Saccharomyces cerevisiae HTA2, Histone H2A.2

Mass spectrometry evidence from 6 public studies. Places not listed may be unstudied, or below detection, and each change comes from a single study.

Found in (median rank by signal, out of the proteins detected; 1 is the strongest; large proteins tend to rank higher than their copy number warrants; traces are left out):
* yeast bread (Triticum aestivum with Saccharomyces cerevisiae) — #280 of 1400 (1 study)

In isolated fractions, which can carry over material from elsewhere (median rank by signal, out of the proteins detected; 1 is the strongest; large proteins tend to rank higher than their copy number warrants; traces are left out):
* cultured cells, nucleus — #10 of 3400 (1 study)
* cultured cells, vacuolar membrane — #150 of 2600 (1 study)

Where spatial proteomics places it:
* nucleus — yeast cells

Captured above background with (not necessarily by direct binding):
* cobalt-affinity pull-downs from UV-irradiated Saccharomyces cerevisiae W303 cells | His-Hsc82 pull-down vs untagged strain pull-down | 2.3x (n=3)
* anti-FLAG pull-downs of Sgo1-6His-3FLAG from benomyl-arrested Saccharomyces cerevisiae cells vs anti-FLAG pull-downs of untagged Sgo1 from benomyl-arrested Saccharomyces cerevisiae cells | Sgo1-FLAG pull-down vs untagged control | 6.2x (n=5)